Mus musculus Rhombotin-2 (Lmo2) [P25801]

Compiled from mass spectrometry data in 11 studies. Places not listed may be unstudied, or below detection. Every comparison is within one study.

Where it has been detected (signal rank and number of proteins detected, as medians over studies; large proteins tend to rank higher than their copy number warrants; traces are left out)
• posterior presomitic mesoderm [#3500 of 7400 (1 study)]
• microglia [#3900 of 8300 (2 studies, 2000 to 5800)]
• preCFU-E bone marrow progenitors [#3100 of 4400 (1 study)]
• BV-2 cells [#4800 of 8100 (1 study)]
• blood progenitor cells [#4900 of 8300 (1 study)]
• anterior presomitic mesoderm [#5100 of 7500 (1 study)]
• kidney glomerulus [#5600 of 8800 (1 study)]

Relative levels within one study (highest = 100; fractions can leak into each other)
• posterior presomitic mesoderm 100, anterior presomitic mesoderm 33, somites 9

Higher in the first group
• splenic CD23+ B cells from mice, purified and stimulated in vitro; TLR9 ligand added vs none, in wild-type B cells stimulated with anti-IgM and anti-CD40: 1.7x (n=4)
• splenic CD23+ B cells from mice, purified and stimulated in vitro; TLR9 ligand added vs none, in Rock1 knockout B cells stimulated with anti-IgM and anti-CD40: 1.7x (n=4)

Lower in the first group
• B cells purified from lymph nodes of adult C57BL/6 mice; anti-CD40 (40 h) vs naive: quantified only in naive (n=3)
• B cells purified from lymph nodes of adult C57BL/6 mice; anti-CD40 + IL-4 (40 h) vs naive: 2.6x (n=3)
• B cells purified from lymph nodes of adult C57BL/6 mice; anti-IgM (40 h) vs naive: quantified only in naive (n=3)
• B cells purified from lymph nodes of adult C57BL/6 mice; anti-IgM + anti-CD40 (40 h) vs naive: quantified only in naive (n=3); this study has 2 more such comparisons
• tibial bone marrow of adult male C57BL/6JCrl mice; adenine-induced chronic kidney disease vs control diet, both vehicle-treated: 1.6x (n=5)
• immortalized adult-derived mouse microglial (IMG) cells; LPS (24 h) vs untreated, in wild type cells: 2.4x (n=3)
• immortalized adult-derived mouse microglial (IMG) cells; LPS (24 h) vs untreated, in Kdm5b knockout cells: 2.8x (n=3)
• spleen of C57BL/6J mice; 4 weeks vs 1 week of age: 3.2x (n=10)
• spleen of C57BL/6J mice; 8 weeks vs 4 weeks of age: quantified only in 4 weeks (n=10)

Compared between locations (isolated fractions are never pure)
• Mus musculus; posterior PSM vs anterior PSM: 3.2x higher (n=3)
• Mus musculus; somites vs anterior PSM at timepoint 2: 2.4x lower (n=4)